== BP2963 – Putative exported solute binding protein OS in Bordetella pertussis ==

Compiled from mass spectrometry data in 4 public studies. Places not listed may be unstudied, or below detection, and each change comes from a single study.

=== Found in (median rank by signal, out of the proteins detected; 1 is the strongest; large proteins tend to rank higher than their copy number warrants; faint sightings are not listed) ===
- cultured cells [no. 250 of 1500 (4 studies, 63 to 500)]

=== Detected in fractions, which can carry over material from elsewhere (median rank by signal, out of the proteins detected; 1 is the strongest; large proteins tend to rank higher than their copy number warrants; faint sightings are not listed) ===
- cultured cells, culture medium [no. 24 of 710 (1 study)]

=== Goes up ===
- JN1 rplN 5'-UTR mutant vs wild type, in TCA-precipitated culture supernatant of Bordetella pertussis Tohama I grown in Stainer-Scholte medium: 1.8-fold (n=3)